**purF – Amidophosphoribosyltransferase in Acinetobacter baumannii**

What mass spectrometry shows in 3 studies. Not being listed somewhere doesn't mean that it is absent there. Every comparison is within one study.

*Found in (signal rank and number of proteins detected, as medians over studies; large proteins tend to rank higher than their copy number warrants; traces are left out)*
* cultured cells [#280 of 1800 (3 studies, 200 to 410)]

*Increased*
* whole-cell lysates of Acinetobacter baumannii AB5075 grown in LB | surA skp degP triple knockout vs wild type | 1.8× (n=3)

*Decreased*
* Acinetobacter baumannii ATCC 19606 cells | xanthocillin X-resistant mutants vs wild type | 1.6× (n=4)